# Conditioned-medium proteins of mixed primary cortical cultures from neonatal mouse infected with herpes simplex virus type 1 [1-214 of 2576]

Mixed neuron–glia cultures from the neocortex of newborn C57BL/6J mice were infected with herpes simplex virus type 1 (strain 17+) and kept for 20 hours in serum-free medium. The medium was then filtered to remove debris and concentrated to capture secreted proteins and vesicles. Host proteins were measured by gel-based, label-free mass spectrometry. Infected cells release virus particles and may leak cytoplasmic contents as infection progresses.

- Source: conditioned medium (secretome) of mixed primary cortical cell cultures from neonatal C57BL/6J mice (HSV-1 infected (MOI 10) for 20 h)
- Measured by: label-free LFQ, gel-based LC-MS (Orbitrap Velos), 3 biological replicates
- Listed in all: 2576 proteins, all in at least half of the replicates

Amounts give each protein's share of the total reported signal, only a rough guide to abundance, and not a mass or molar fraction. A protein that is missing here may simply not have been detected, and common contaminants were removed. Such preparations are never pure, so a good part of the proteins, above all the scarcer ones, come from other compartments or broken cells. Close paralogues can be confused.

1. Actb (Actin, cytoplasmic 1) [P60710] | 3.6%, annotated in: cytoplasm and cytoskeleton
2. Ywhaz (14-3-3 protein zeta/delta) [P63101] | 3.3%, annotated in: cytoplasm and melanosome
3. Ckb (Creatine kinase B-type) [Q04447] | 2.4%, annotated in: cytoplasm and cytosol
4. Ppia (Peptidyl-prolyl cis-trans isomerase A) [P17742] | 2.3%, annotated in: cytoplasm and secreted
5. Ywhae (14-3-3 protein epsilon) [P62259] | 2%, annotated in: nucleus and cytoplasm
6. Hsp90ab1 (Heat shock protein HSP 90-beta) [P11499] | 1.9%, annotated in: cytoplasm and melanosome
7. H2bc4/H2bc9/H2bc18/… (Histone H2B type 1-C/E/G) [Q6ZWY9] | 1.4%, annotated in: nucleus and chromosome
8. Tuba1a/Tuba3a (Tubulin alpha-1A chain) [P68369] | 1.4%, annotated in: cytoplasm and cytoskeleton
9. H4c1 (Histone H4) [P62806] | 1.3%, annotated in: nucleus and chromosome
10. Prdx2 (Peroxiredoxin-2) [Q61171] | 1.3%, annotated in: cytoplasm
11. Ywhag (14-3-3 protein gamma) [P61982] | 1.2%, annotated in: cytoplasm and cytosol
12. Rps27a (Ubiquitin-ribosomal protein eS31 fusion protein) [P62983] | 1.2%, annotated in: cytoplasm and nucleus
13. Hspa8 (Heat shock cognate 71 kDa protein) [P63017] | 0.99%, annotated in: cytoplasm and melanosome
14. Cfl1 (Cofilin-1) [P18760] | 0.95%, annotated in: nucleus and cytoplasm
15. Vcp (Transitional endoplasmic reticulum ATPase) [Q01853] | 0.92%, annotated in: cytoplasm and cytosol
16. Fabp7 (Fatty acid-binding protein, brain) [P51880] | 0.81%, annotated in: cytoplasm
17. Vim (Vimentin) [P20152] | 0.79%, annotated in: cytoplasm and cytoskeleton
18. Prdx1 (Peroxiredoxin-1) [P35700] | 0.73%, annotated in: cytoplasm
19. Eno1 (Alpha-enolase) [P17182] | 0.72%, annotated in: cytoplasm and cell membrane
20. Eef2 (Elongation factor 2) [P58252] | 0.7%, annotated in: cytoplasm and nucleus
21. Gfap (Glial fibrillary acidic protein) [P03995] | 0.7%, annotated in: cytoplasm
22. Prdx6 (Peroxiredoxin-6) [O08709] | 0.7%, annotated in: cytoplasm and lysosome
23. Nme2 (Nucleoside diphosphate kinase B) [Q01768] | 0.69%, annotated in: cytoplasm and cell projection
24. H3c2 (Histone H3.2) [P84228] | 0.67%, annotated in: nucleus and chromosome
25. Dpysl2 (Dihydropyrimidinase-related protein 2) [O08553] | 0.67%, annotated in: cytoplasm and cytosol
26. Gstm1 (Glutathione S-transferase Mu 1) [P10649] | 0.66%, annotated in: cytoplasm
27. Hist2h2aa1/H2ac20 (Histone H2A type 2-A) [Q6GSS7] | 0.65%, annotated in: nucleus and chromosome
28. Aldoa (Fructose-bisphosphate aldolase A) [P05064] | 0.64%, annotated in: cytoplasm and myofibril
29. Stmn1 (Stathmin) [P54227] | 0.62%, annotated in: cytoplasm and cytoskeleton
30. Hnrnpa2b1 (Heterogeneous nuclear ribonucleoproteins A2/B1) [O88569] | 0.61%, annotated in: nucleus and nucleoplasm
31. C3 (Complement C3) [P01027] | 0.6%, annotated in: secreted and cell surface
32. Cst3 (Cystatin-C) [P21460] | 0.58%, annotated in: secreted
33. Arhgdia (Rho GDP-dissociation inhibitor 1) [Q99PT1] | 0.58%, annotated in: cytoplasm
34. Gdi2 (Rab GDP dissociation inhibitor beta) [Q61598] | 0.56%, annotated in: cytoplasm and membrane
35. Hsp90aa1 (Heat shock protein HSP 90-alpha) [P07901] | 0.55%, annotated in: nucleus and cytoplasm
36. Sptan1 (Spectrin alpha chain, non-erythrocytic 1) [P16546] | 0.55%, annotated in: cytoplasm and cytoskeleton
37. Aldoc (Fructose-bisphosphate aldolase C) [P05063] | 0.54%
38. Pkm (Pyruvate kinase PKM) [P52480] | 0.51%, annotated in: cytoplasm and nucleus
39. Map1b (Microtubule-associated protein 1B) [P14873] | 0.49%, annotated in: cytoplasm and cytoskeleton
40. Pgam1 (Phosphoglycerate mutase 1) [Q9DBJ1] | 0.48%
41. Tkt (Transketolase) [P40142] | 0.48%
42. Cltc (Clathrin heavy chain 1) [Q68FD5] | 0.48%, annotated in: cytoplasmic vesicle membrane and membrane
43. Ldhb (L-lactate dehydrogenase B chain) [P16125] | 0.47%, annotated in: cytoplasm and mitochondrion
44. Dpysl3 (Dihydropyrimidinase-related protein 3) [Q62188] | 0.46%, annotated in: cytoplasm and cell projection
45. Hmgb1 (High mobility group protein B1) [P63158] | 0.46%, annotated in: nucleus and cytoplasm
46. Pebp1 (Phosphatidylethanolamine-binding protein 1) [P70296] | 0.46%, annotated in: cytoplasm
47. Mdh2 (Malate dehydrogenase, mitochondrial) [P08249] | 0.44%, annotated in: mitochondrion
48. Lmnb1 (Lamin-B1) [P14733] | 0.43%, annotated in: nucleus
49. Tubb4b (Tubulin beta-4B chain) [P68372] | 0.43%, annotated in: cytoplasm and cytoskeleton
50. Pgk1 (Phosphoglycerate kinase 1) [P09411] | 0.4%, annotated in: cytoplasm and cytosol
51. Ldha (L-lactate dehydrogenase A chain) [P06151] | 0.4%, annotated in: cytoplasm
52. Tpm3 (Tropomyosin alpha-3 chain) [P21107] | 0.4%, annotated in: cytoplasm and cytoskeleton
53. Hnrnpa1 (Heterogeneous nuclear ribonucleoprotein A1) [P49312] | 0.4%, annotated in: nucleus and cytoplasm
54. Mdh1 (Malate dehydrogenase, cytoplasmic) [P14152] | 0.38%, annotated in: cytoplasm and cytosol
55. Sod1 (Superoxide dismutase [Cu-Zn]) [P08228] | 0.37%, annotated in: cytoplasm and nucleus
56. Ywhah (14-3-3 protein eta) [P68510] | 0.37%, annotated in: cytoplasm
57. Dbi (Acyl-CoA-binding protein) [P31786] | 0.36%, annotated in: endoplasmic reticulum and Golgi
58. Calm1 (Calmodulin) [Q3UKW2] | 0.35%
59. Apoe (Apolipoprotein E) [P08226] | 0.34%, annotated in: secreted and extracellular space
60. Hspa4 (Heat shock 70 kDa protein 4) [Q61316] | 0.34%, annotated in: cytoplasm
61. Psma7 (Proteasome subunit alpha type-7) [Q9Z2U0] | 0.33%, annotated in: cytoplasm and nucleus
62. Ywhab (14-3-3 protein beta/alpha) [Q9CQV8] | 0.31%, annotated in: cytoplasm and melanosome
63. Psmb5 (Proteasome subunit beta type-5) [O55234] | 0.31%, annotated in: cytoplasm and nucleus
64. Cse1l (Exportin-2) [Q9ERK4] | 0.3%, annotated in: cytoplasm and nucleus
65. Msn (Moesin) [P26041] | 0.29%, annotated in: cell membrane and cytoplasm
66. Idh1 (Isocitrate dehydrogenase [NADP] cytoplasmic) [O88844] | 0.29%, annotated in: cytoplasm and cytosol
67. Sptbn1 (Spectrin beta chain, non-erythrocytic 1) [Q62261] | 0.29%, annotated in: cytoplasm and cytoskeleton
68. Pdia3 (Protein disulfide-isomerase A3) [P27773] | 0.29%, annotated in: endoplasmic reticulum and melanosome
69. Lcn2 (Neutrophil gelatinase-associated lipocalin) [P11672] | 0.28%, annotated in: secreted and cytoplasmic granule lumen
70. Hnrnpab (Heterogeneous nuclear ribonucleoprotein A/B) [Q99020] | 0.27%, annotated in: nucleus and cytoplasm
71. Ncl (Nucleolin) [P09405] | 0.27%, annotated in: nucleus and nucleolus
72. Eef1a1 (Elongation factor 1-alpha 1) [P10126] | 0.27%, annotated in: cytoplasm and nucleus
73. Psma6 (Proteasome subunit alpha type-6) [Q9QUM9] | 0.27%, annotated in: cytoplasm and nucleus
74. Pfn1 (Profilin-1) [P62962] | 0.27%, annotated in: cytoplasm and cytoskeleton
75. Hmgb2 (High mobility group protein B2) [P30681] | 0.26%, annotated in: nucleus and chromosome
76. Psma1 (Proteasome subunit alpha type-1) [Q9R1P4] | 0.26%, annotated in: cytoplasm and nucleus
77. Fasn (Fatty acid synthase) [P19096] | 0.26%, annotated in: cytoplasm and melanosome
78. Psma3 (Proteasome subunit alpha type-3) [O70435] | 0.26%, annotated in: cytoplasm and nucleus
79. Fdps (Farnesyl pyrophosphate synthase) [Q920E5] | 0.25%, annotated in: cytoplasm
80. Ywhaq (14-3-3 protein theta) [P68254] | 0.25%, annotated in: cytoplasm
81. Gpi (Glucose-6-phosphate isomerase) [P06745] | 0.25%, annotated in: cytoplasm and secreted
82. Psma2 (Proteasome subunit alpha type-2) [P49722] | 0.25%, annotated in: cytoplasm and nucleus
83. Sfn (14-3-3 protein sigma) [O70456] | 0.25%, annotated in: cytoplasm and nucleus
84. Gdi1 (Rab GDP dissociation inhibitor alpha) [P50396] | 0.24%, annotated in: cytoplasm and Golgi
85. Psma4 (Proteasome subunit alpha type-4) [Q9R1P0] | 0.23%, annotated in: cytoplasm and nucleus
86. Hspa5 (Endoplasmic reticulum chaperone BiP) [P20029] | 0.23%, annotated in: endoplasmic reticulum and melanosome
87. Uba1 (Ubiquitin-like modifier-activating enzyme 1) [Q02053] | 0.23%, annotated in: cytoplasm and mitochondrion
88. Got2 (Aspartate aminotransferase, mitochondrial) [P05202] | 0.22%, annotated in: mitochondrion and cell membrane
89. Flna (Filamin-A) [Q8BTM8] | 0.22%, annotated in: cytoplasm and cell cortex
90. Set (Protein SET) [Q9EQU5] | 0.22%, annotated in: cytoplasm and cytosol
91. Ddah1 (N(G),N(G)-dimethylarginine dimethylaminohydrolase 1) [Q9CWS0] | 0.22%
92. Psmb1 (Proteasome subunit beta type-1) [O09061] | 0.22%, annotated in: cytoplasm and nucleus
93. Npepps (Puromycin-sensitive aminopeptidase) [Q11011] | 0.21%, annotated in: cytoplasm and cytosol
94. Crmp1 (Dihydropyrimidinase-related protein 1) [P97427] | 0.2%, annotated in: cytoplasm and cytoskeleton
95. Psma5 (Proteasome subunit alpha type-5) [Q9Z2U1] | 0.2%, annotated in: cytoplasm and nucleus
96. Hnrnpd (Heterogeneous nuclear ribonucleoprotein D0) [Q60668] | 0.2%, annotated in: nucleus and cytoplasm
97. Ppib (Peptidyl-prolyl cis-trans isomerase B) [P24369] | 0.19%, annotated in: endoplasmic reticulum and melanosome
98. Park7 (Parkinson disease protein 7 homolog) [Q99LX0] | 0.19%, annotated in: cell membrane and cytoplasm
99. Taldo1 (Transaldolase) [Q93092] | 0.19%, annotated in: nucleus and cytoplasm
100. Actn4 (Alpha-actinin-4) [P57780] | 0.18%, annotated in: nucleus and cytoplasm
101. Ptms (Parathymosin) [Q9D0J8] | 0.18%
102. Cycs (Cytochrome c, somatic) [P62897] | 0.18%, annotated in: mitochondrion
103. Got1 (Aspartate aminotransferase, cytoplasmic) [P05201] | 0.18%, annotated in: cytoplasm
104. Cpe (Carboxypeptidase E) [Q00493] | 0.18%, annotated in: cytoplasmic vesicle and secretory vesicle
105. Ncam1 (Neural cell adhesion molecule 1) [P13595] | 0.18%, annotated in: cell membrane
106. Hnrnpk (Heterogeneous nuclear ribonucleoprotein K) [P61979] | 0.18%, annotated in: cytoplasm and nucleus
107. Aldh1l1 (Cytosolic 10-formyltetrahydrofolate dehydrogenase) [Q8R0Y6] | 0.18%, annotated in: cytoplasm and cytosol
108. Eif4a1 (Eukaryotic initiation factor 4A-I) [P60843] | 0.17%, annotated in: cytoplasm and perinuclear region
109. Sfpq (Splicing factor, proline- and glutamine-rich) [Q8VIJ6] | 0.17%, annotated in: nucleus and cytoplasm
110. Hsp90b1 (Endoplasmin) [P08113] | 0.17%, annotated in: endoplasmic reticulum and sarcoplasmic reticulum lumen
111. Tsn (Translin) [Q62348] | 0.17%, annotated in: cytoplasm and nucleus
112. Ptma (Prothymosin alpha) [P26350] | 0.16%, annotated in: nucleus
113. Cand1 (Cullin-associated NEDD8-dissociated protein 1) [Q6ZQ38] | 0.16%, annotated in: cytoplasm and nucleus
114. Tubb2b (Tubulin beta-2B chain) [Q9CWF2] | 0.16%, annotated in: cytoplasm and cytoskeleton
115. Uchl1 (Ubiquitin carboxyl-terminal hydrolase isozyme L1) [Q9R0P9] | 0.16%, annotated in: cytoplasm and endoplasmic reticulum
116. Pfn2 (Profilin-2) [Q9JJV2] | 0.16%, annotated in: cytoplasm and cytoskeleton
117. Ap2b1 (AP-2 complex subunit beta) [Q9DBG3] | 0.16%, annotated in: cell membrane and membrane
118. Arpc2 (Actin-related protein 2/3 complex subunit 2) [Q9CVB6] | 0.16%, annotated in: cytoplasm and cytoskeleton
119. Wdr1 (WD repeat-containing protein 1) [O88342] | 0.16%, annotated in: cytoplasm and cytoskeleton
120. Npm1 (Nucleophosmin) [Q61937] | 0.16%, annotated in: nucleus and nucleolus
121. Ube2n (Ubiquitin-conjugating enzyme E2 N) [P61089] | 0.16%, annotated in: nucleus and cytoplasm
122. Calb2 (Calretinin) [Q08331] | 0.15%, annotated in: synapse and cell projection
123. Ctsb (Cathepsin B) [P10605] | 0.15%, annotated in: lysosome and melanosome
124. Ftl1 (Ferritin light chain 1) [P29391] | 0.15%, annotated in: cytoplasm and cytoplasmic vesicle
125. Mapt (Microtubule-associated protein tau) [P10637] | 0.15%, annotated in: cytoplasm and cytosol
126. Psmb3 (Proteasome subunit beta type-3) [Q9R1P1] | 0.15%, annotated in: cytoplasm and nucleus
127. Dpysl5 (Dihydropyrimidinase-related protein 5) [Q9EQF6] | 0.14%, annotated in: cytoplasm
128. Eef1g (Elongation factor 1-gamma) [Q9D8N0] | 0.14%
129. Coq6 (Ubiquinone biosynthesis monooxygenase COQ6, mitochondrial) [Q8R1S0] | 0.14%, found in 2 of 3, annotated in: mitochondrion and Golgi
130. Hmgb3 (High mobility group protein B3) [O54879] | 0.14%, annotated in: nucleus and chromosome
131. Psmb2 (Proteasome subunit beta type-2) [Q9R1P3] | 0.14%, annotated in: cytoplasm and nucleus
132. Fabp5 (Fatty acid-binding protein 5) [Q05816] | 0.14%, annotated in: cytoplasm and nucleus
133. Ipo5 (Importin-5) [Q8BKC5] | 0.14%, annotated in: cytoplasm and nucleus
134. H1-2 (Histone H1.2) [P15864] | 0.14%, annotated in: nucleus and chromosome
135. Akr1a1 (Aldo-keto reductase family 1 member A1) [Q9JII6] | 0.13%, annotated in: cytoplasm and cytosol
136. Ran (GTP-binding nuclear protein Ran) [P62827] | 0.13%, annotated in: nucleus and cytoplasm
137. Psmb7 (Proteasome subunit beta type-7) [P70195] | 0.13%, annotated in: cytoplasm and nucleus
138. Tpi1 (Triosephosphate isomerase) [P17751] | 0.13%, annotated in: cytoplasm
139. Arpc4 (Actin-related protein 2/3 complex subunit 4) [P59999] | 0.13%, annotated in: cytoplasm and cytoskeleton
140. Kpnb1 (Importin subunit beta-1) [P70168] | 0.13%, annotated in: cytoplasm and nucleus
141. Cotl1 (Coactosin-like protein) [Q9CQI6] | 0.13%, annotated in: cytoplasm and cytoskeleton
142. Mapre1 (Microtubule-associated protein RP/EB family member 1) [Q61166] | 0.13%, annotated in: cytoplasm and cytoskeleton
143. Dync1h1 (Cytoplasmic dynein 1 heavy chain 1) [Q9JHU4] | 0.13%, annotated in: cytoplasm and cytoskeleton
144. Pygb (Glycogen phosphorylase, brain form) [Q8CI94] | 0.13%
145. Hnrnpa3 (Heterogeneous nuclear ribonucleoprotein A3) [Q8BG05] | 0.13%, annotated in: nucleus
146. Stmn2 (Stathmin-2) [P55821] | 0.12%, annotated in: cytoplasm and perinuclear region
147. Brinp1 (BMP/retinoic acid-inducible neural-specific protein 1) [Q920P3] | 0.12%, annotated in: cytoplasm
148. P4hb (Protein disulfide-isomerase) [P09103] | 0.12%, annotated in: endoplasmic reticulum and melanosome
149. Ptbp2 (Polypyrimidine tract-binding protein 2) [Q91Z31] | 0.12%, annotated in: nucleus
150. Rbmxl1 (RNA binding motif protein, X-linked-like-1) [Q91VM5] | 0.12%, annotated in: nucleus
151. Psmb6 (Proteasome subunit beta type-6) [Q60692] | 0.12%, annotated in: cytoplasm and nucleus
152. Map2 (Microtubule-associated protein 2) [P20357] | 0.12%, annotated in: cytoplasm and cytoskeleton
153. Ddb1 (DNA damage-binding protein 1) [Q3U1J4] | 0.12%, annotated in: cytoplasm and nucleus
154. Ahcy (Adenosylhomocysteinase) [P50247] | 0.12%, annotated in: cytoplasm and melanosome
155. Fscn1 (Fascin) [Q61553] | 0.11%, annotated in: cytoplasm and cytosol
156. Ybx1 (Y-box-binding protein 1) [P62960] | 0.11%, annotated in: cytoplasm and nucleus
157. Impa1 (Inositol monophosphatase 1) [O55023] | 0.11%, annotated in: cytoplasm
158. Txn (Thioredoxin) [P10639] | 0.11%, annotated in: nucleus and cytoplasm
159. Cbx3 (Chromobox protein homolog 3) [P23198] | 0.11%, annotated in: nucleus
160. Pgls (6-phosphogluconolactonase) [Q9CQ60] | 0.11%, annotated in: cytoplasm
161. Gsta4 (Glutathione S-transferase A4) [P24472] | 0.11%, annotated in: cytoplasm
162. Isoc1 (Isochorismatase domain-containing protein 1) [Q91V64] | 0.11%
163. Acat2 (Acetyl-CoA acetyltransferase, cytosolic) [Q8CAY6] | 0.11%, annotated in: cytoplasm and cytosol
164. Psat1 (Phosphoserine aminotransferase) [Q99K85] | 0.11%
165. Atp6v1a (V-type proton ATPase catalytic subunit A) [P50516] | 0.11%, annotated in: cytoplasm and cytosol
166. Cct2 (T-complex protein 1 subunit beta) [P80314] | 0.11%, annotated in: cytoplasm
167. Calr (Calreticulin) [P14211] | 0.11%, annotated in: endoplasmic reticulum and cytoplasm
168. Glod4 (Glyoxalase domain-containing protein 4) [Q9CPV4] | 0.1%, annotated in: mitochondrion
169. Tpt1 (Translationally-controlled tumor protein) [P63028] | 0.1%, annotated in: cytoplasm
170. Pabpc1 (Polyadenylate-binding protein 1) [P29341] | 0.1%, annotated in: cytoplasm and stress granule
171. Tcp1 (T-complex protein 1 subunit alpha) [P11983] | 0.1%, annotated in: cytoplasm and cytosol
172. Ilf2 (Interleukin enhancer-binding factor 2) [Q9CXY6] | 0.1%, annotated in: nucleus and nucleolus
173. Anp32a (Acidic leucine-rich nuclear phosphoprotein 32 family member A) [O35381] | 0.1%, annotated in: nucleus and cytoplasm
174. Acot1 (Acyl-coenzyme A thioesterase 1) [O55137] | 0.098%, annotated in: cytoplasm and cytosol
175. Gapdh (Glyceraldehyde-3-phosphate dehydrogenase) [P16858] | 0.097%, annotated in: cytoplasm and cytosol
176. Otub1 (Ubiquitin thioesterase OTUB1) [Q7TQI3] | 0.096%, annotated in: cytoplasm
177. Ppp2r1a (Serine/threonine-protein phosphatase 2A 65 kDa regulatory subunit A alpha isoform) [Q76MZ3] | 0.094%, annotated in: cytoplasm and nucleus
178. Acly (ATP-citrate synthase) [Q91V92] | 0.093%, annotated in: cytoplasm and cytosol
179. Pdia4 (Protein disulfide-isomerase A4) [P08003] | 0.093%, annotated in: endoplasmic reticulum and melanosome
180. Ezr (Ezrin) [P26040] | 0.091%, annotated in: apical cell membrane and cell projection
181. Sh3bgrl (Adapter Sh3bgrl) [Q9JJU8] | 0.091%, annotated in: cytoplasm and cytosol
182. Cacybp (Calcyclin-binding protein) [Q9CXW3] | 0.09%, annotated in: nucleus and cytoplasm
183. Rack1 (Small ribosomal subunit protein RACK1) [P68040] | 0.09%, annotated in: cell membrane and cytoplasm
184. Fus (RNA-binding protein FUS) [P56959] | 0.09%, annotated in: nucleus
185. Ctsd (Cathepsin D) [P18242] | 0.09%, annotated in: lysosome and melanosome
186. Pgd (6-phosphogluconate dehydrogenase, decarboxylating) [Q9DCD0] | 0.09%, annotated in: cytoplasm
187. Prmt1 (Protein arginine N-methyltransferase 1) [Q9JIF0] | 0.089%, annotated in: nucleus and nucleoplasm
188. Septin2 (Septin-2) [P42208] | 0.088%, annotated in: cytoplasm and cytoskeleton
189. Cct6a (T-complex protein 1 subunit zeta) [P80317] | 0.087%, annotated in: cytoplasm
190. Sf3b3 (Splicing factor 3B subunit 3) [Q921M3] | 0.087%, annotated in: nucleus
191. Agrn (Agrin) [A2ASQ1] | 0.087%, annotated in: synapse and cell membrane
192. Fkbp3 (Peptidyl-prolyl cis-trans isomerase FKBP3) [Q62446] | 0.087%, annotated in: nucleus
193. Cdh2 (Cadherin-2) [P15116] | 0.086%, annotated in: cell membrane and sarcolemma
194. Cap1 (Adenylyl cyclase-associated protein 1) [P40124] | 0.086%, annotated in: cell membrane
195. Cct8 (T-complex protein 1 subunit theta) [P42932] | 0.086%, annotated in: cytoplasm and cytoskeleton
196. Actn1 (Alpha-actinin-1) [Q7TPR4] | 0.085%, annotated in: cytoplasm and cytoskeleton
197. Tmpo (Lamina-associated polypeptide 2, isoforms beta/delta/epsilon/gamma) [Q61029] | 0.085%, annotated in: nucleus and chromosome
198. H2ac12/Hist1h2af/H2ac25/… (Histone H2A type 1-H) [Q8CGP6] | 0.085%, annotated in: nucleus and chromosome
199. Hdgf (Hepatoma-derived growth factor) [P51859] | 0.085%, annotated in: nucleus and cytoplasm
200. Vcl (Vinculin) [Q64727] | 0.084%, annotated in: cell membrane and cell junction
201. Dcps (m7GpppX diphosphatase) [Q9DAR7] | 0.084%, annotated in: cytoplasm and nucleus
202. Skp1 (S-phase kinase-associated protein 1) [Q9WTX5] | 0.084%
203. Actr3 (Actin-related protein 3) [Q99JY9] | 0.084%, annotated in: cytoplasm and cytoskeleton
204. Nudc (Nuclear migration protein nudC) [O35685] | 0.084%, annotated in: cytoplasm and cytoskeleton
205. Pdxp (Chronophin) [P60487] | 0.083%, annotated in: cytoplasm and cytosol
206. Pdia6 (Protein disulfide-isomerase A6) [Q922R8] | 0.083%, annotated in: endoplasmic reticulum and cell membrane
207. Plec (Plectin) [Q9QXS1] | 0.083%, annotated in: cytoplasm and cytoskeleton
208. Atp5f1b (ATP synthase F(1) complex catalytic subunit beta, mitochondrial) [P56480] | 0.083%, annotated in: mitochondrion
209. B2m (Beta-2-microglobulin) [P01887] | 0.082%, annotated in: secreted
210. Ddx39b (Spliceosome RNA helicase Ddx39b) [Q9Z1N5] | 0.082%, annotated in: nucleus and cytoplasm
211. Sparc (SPARC) [P07214] | 0.082%, annotated in: secreted and extracellular space
212. Prdx5 (Peroxiredoxin-5, mitochondrial) [P99029] | 0.081%, annotated in: mitochondrion and cytoplasm
213. Cct4 (T-complex protein 1 subunit delta) [P80315] | 0.081%, annotated in: cytoplasm and melanosome
214. Ganab (Neutral alpha-glucosidase AB) [Q8BHN3] | 0.081%, annotated in: endoplasmic reticulum and Golgi

The top of the list is dominated by cytosolic proteins such as actin, 14-3-3 isoforms, creatine kinase B, cyclophilin A and peroxiredoxins, along with histones. Much of the medium content therefore reflects leakage or vesicle release from cells. Typical glial secreted proteins such as complement C3 and cystatin C are still present.